# ATP-dependent RNA helicase DDX39 (I79_008391), Cricetulus griseus [G3HD18]

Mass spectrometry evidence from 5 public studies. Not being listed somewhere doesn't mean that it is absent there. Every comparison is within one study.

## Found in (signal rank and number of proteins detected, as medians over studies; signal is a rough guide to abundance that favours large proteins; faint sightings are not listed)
  CHO-K1 cells: #340 of 4400 (3 studies, 170 to 740)
  CHO-K1GS cells: #1000 of 4700 (1 study)

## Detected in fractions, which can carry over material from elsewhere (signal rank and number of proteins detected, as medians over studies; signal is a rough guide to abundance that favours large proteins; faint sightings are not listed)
  CHO cells, subcellular fractions pooled: #340 of 4600 (1 study)
  CHO cells, culture medium: #420 of 1400 (1 study)